## ppl Glycine cleavage system H protein, mitochondrial, Drosophila melanogaster

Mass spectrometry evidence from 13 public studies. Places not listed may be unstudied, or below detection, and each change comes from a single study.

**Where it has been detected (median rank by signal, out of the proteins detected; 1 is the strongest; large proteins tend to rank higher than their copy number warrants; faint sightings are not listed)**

- testis — rank 470 of 5700 (1 study)
- head — rank 720 of 4600 (4 studies, 480 to 1900)
- flight muscle — rank 670 of 2200 (1 study)
- prepupa — rank 1300 of 6900 (1 study)
- whole body — rank 1000 of 3100 (3 studies, 510 to 1200)
- larva — rank 1300 of 5100 (2 studies, 1200 to 1500)
- male accessory gland — rank 910 of 1500 (1 study)
- embryo — rank 1100 of 1600 (1 study)

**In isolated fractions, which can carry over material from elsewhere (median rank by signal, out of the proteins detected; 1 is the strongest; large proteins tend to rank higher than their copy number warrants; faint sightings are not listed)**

- L2-4 cells, membranes — rank 1100 of 3900 (1 study)